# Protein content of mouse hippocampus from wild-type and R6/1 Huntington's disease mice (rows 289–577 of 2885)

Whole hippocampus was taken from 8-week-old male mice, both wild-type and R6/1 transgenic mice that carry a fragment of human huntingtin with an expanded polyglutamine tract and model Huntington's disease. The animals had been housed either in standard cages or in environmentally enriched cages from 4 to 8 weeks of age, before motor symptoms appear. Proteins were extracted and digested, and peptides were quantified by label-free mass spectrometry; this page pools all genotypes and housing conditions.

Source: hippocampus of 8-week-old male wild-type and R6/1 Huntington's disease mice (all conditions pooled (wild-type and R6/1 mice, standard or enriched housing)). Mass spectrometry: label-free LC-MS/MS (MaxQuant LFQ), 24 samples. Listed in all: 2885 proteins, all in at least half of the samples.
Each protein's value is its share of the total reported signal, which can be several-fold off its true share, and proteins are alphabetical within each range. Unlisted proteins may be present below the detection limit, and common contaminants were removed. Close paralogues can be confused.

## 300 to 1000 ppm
Acly; Acot7; Actr1a; Actr2; Ak1; Akr1a1; Aldh1l1; Aldh2; Ap1b1; Ap3d1; Arpc4; Atp5me; Atp5mf; Atp6v1c1; Atp6v1d; Bdh1; Cadm2; Cadm3; Canx; Cap2; Capzb; Cbr1; Cct2; Cct3; Cct5; Cct6a; Cct7; Cct8; Cend1.
Cnrip1; Cntnap1; Cotl1; Cox5b; Csrp1; Ctbp1; Cttn; Cyfip2; Dclk1; Dctn1; Dctn2; Ddah1; Dlg4; Dnajc5; Dnajc6; Dstn; Eef1g; Eif4a2; Epb41l1; Epb41l2; Fabp5; Fh; Gnai1; Gnaq; Gpm6b; Gprin1; Gria1; Gstm5; Gstp1.
Hadha; Hapln1; Hba; Hint1; HNRNPA1; Hnrnpl; Hras; Hsp90b1; Hspa4l; Igsf8; Impa1; Kpnb1; Letm1; Lsamp; Mag; Map4; Mapre3; Marcks; Matr3; Me3; Mog; Msn; Mtco2; Mtpn; Napa; Napg; Nckap1; Ndufa4; Ndufa8.
Ndufa9; Ndufb10; Ndufb4; Ndufs2; Ndufs3; Ndufs6; Nipsnap1; Nrcam; Nt5dc3; Ogdhl; Opa1; Pafah1b1; Park7; Pc; Pcbp1; Pclo; Pdxk; Pea15; Pfkl; Pfkp; Pfn1; Pfn2; Pgm1; Phb1; Phb2; Phgdh; Phyhip; Phyhipl; Pitpna.
Ppa1; Ppm1e; Ppp2r2a; Prdx3; Prkaca; Prkar2a; Prkcb; Ptprz1; Pura; Rab11b; Rab14; Rab1b; Rab7a; Ran; Rap1b; Rap1gds1; Rasal1; Rph3a; Rps25; Rpsa; Rtn3; Scrn1; Sept3; Septin6; Septin8; Sfpq; Sfxn5; Sirpa; SKP1.
Slc25a11; Slc4a4; Srr; Stip1; Stx1a; Suclg1; Sv2b; Syngap1; Tagln3; Tf; Tmod2; Tomm70; Tpm1; Tubb2b; Ube2n; Uqcrb; Uqcrh; Usp5; Vdac3; Vps35; Wasf1; Wdr7.

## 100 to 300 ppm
Aars1; Acsl6; Actn4; Add3; Akr1b1; Alcam; Aldh6a1; Anp32a; Apoe; Arfgap1; Arpc5; Arpc5l; Asrgl1.
Atp5mg; Atp6v1f; Atp6v1g2; Atp8a1; Baiap2; Bsg; C1qbp; Cacna2d1; Cacng8; Cadm4; Calb1; Cct4; Cd81.
Cisd1; Cops4; Coro1c; Cpe; Csnk2a1; Ctnna2; Ddx5; Dlg2; Dlg3; Dlst; Dnaja2; Dync1li1; Echs1.
Efhd2; Eif4h; Eif5a; Erc2; Esd; Etfa; Ezr; Flot1; Fus; Ganab; Gna11; Gpd1; Gpd1l.
Gphn; Gsk3b; Hdhd2; Hmgb1; Hnrnpd; Hnrnph2; Homer1; Hpcal4; Idh2; Ivd; Kctd12; Kif21a; Kif5c.
Lancl1; Lgi1; Lrp1; Macf1; Mapre2; Mpp2; Nbea; Ncam2; Ndufa12; Ndufb8; Ndufs5; Ndufv2; Necap1.
Nherf1; Nme1; Nsfl1c; Ntm; Ogt; Opcml; Pak1; Pcdh1; Pdxp; Pgm2l1; Phf24; Pip5k1c; Ppid.
Ppp1r9b; Prkce; Psap; Psd3; Psma7; Ptk2b; Ptpa; Ptprs; Qdpr; Rab10; Rab1a; Rab3c; Rack1.
Rala; Rapgef2; Rhoa/Rhoc; Rhob; Rps8; Sars1; Sdhb; Set; Sh3glb2; Shank1; Slc6a1; Sod1; Syngr1.
Syngr3; Trim2; Uqcr10; Uqcrq; Vim.